HMOX1 (Heme oxygenase) in Canis lupus [F1P8U7]

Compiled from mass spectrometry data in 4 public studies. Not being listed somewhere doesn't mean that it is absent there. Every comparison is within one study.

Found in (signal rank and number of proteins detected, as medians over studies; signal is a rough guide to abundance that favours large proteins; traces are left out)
- endothelial colony-forming cells  rank 1800 of 7200 (1 study)
- mammary tumor  rank 1300 of 2000 (1 study)

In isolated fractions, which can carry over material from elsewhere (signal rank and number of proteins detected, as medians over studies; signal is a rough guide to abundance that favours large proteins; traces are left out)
- jejunum, mucus  rank 500 of 3500 (1 study)
- duodenum, mucus  rank 490 of 3300 (1 study)

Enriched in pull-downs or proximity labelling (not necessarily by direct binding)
- claudin 15 pull-down vs GFP alone — anti-GFP pull-downs from MDCK-C7 cells expressing tagged human claudins or GFP — quantified only in Claudin 15 (n=4)
- claudin 18.2 pull-down vs GFP alone — anti-GFP pull-downs from MDCK-C7 cells expressing tagged human claudins or GFP — quantified only in Claudin 18.2 (n=4)